## NUP96, Nuclear pore complex protein NUP96 in Arabidopsis thaliana

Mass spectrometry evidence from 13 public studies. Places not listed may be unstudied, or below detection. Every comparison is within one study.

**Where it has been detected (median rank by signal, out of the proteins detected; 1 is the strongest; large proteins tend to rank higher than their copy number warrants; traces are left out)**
• seedling [rank 3600 of 6100 (3 studies, 460 to 4200)]
• root [rank 4400 of 7800 (2 studies, 3600 to 5200)]
• seed [rank 4500 of 7800 (1 study)]
• whole plant [rank 5500 of 8400 (2 studies, 4200 to 6800)]

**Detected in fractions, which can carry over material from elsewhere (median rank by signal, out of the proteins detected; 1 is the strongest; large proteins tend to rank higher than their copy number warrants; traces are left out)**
• leaf nuclei, nuclear extract [rank 210 of 1600 (1 study)]
• inflorescence, nuclei-enriched extract [rank 690 of 3200 (1 study)]
• seed, polysomes [rank 1900 of 6400 (1 study)]

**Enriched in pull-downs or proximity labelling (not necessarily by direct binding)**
• PNET1-TurboID pull-down vs wild type — streptavidin pull-downs of biotinylated proteins from 4-day-old Arabidopsis thaliana seedlings — quantified only in PNET1-TurboID (n=2)

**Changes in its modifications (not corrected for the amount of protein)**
• S523 phosphorylation (Q8LLD0): phosphate vs phosphate-starved — Arabidopsis thaliana suspension cell cultures — quantified only in starved (n=4)
• S523 phosphorylation (Q8LLD0): phosphite vs phosphate-starved — Arabidopsis thaliana suspension cell cultures — 6.9x lower (n=3)